**TRX1 (Thioredoxin H1) in Arabidopsis thaliana [P29448]**

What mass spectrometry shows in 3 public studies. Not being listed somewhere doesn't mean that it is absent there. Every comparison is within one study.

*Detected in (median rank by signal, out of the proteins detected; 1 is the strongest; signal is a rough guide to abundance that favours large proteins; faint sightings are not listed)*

* whole plant: no. 4400 of 8500 (2 studies, 3900 to 4900)

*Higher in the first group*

* carbon starvation vs control with carbon [Arabidopsis thaliana Col-0 plants]: 1.7x (n=4)

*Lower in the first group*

* ciaf1-1 mutant vs wild type Col-0 [leaves of mature rosette of Arabidopsis thaliana]: 1.3x (n=2)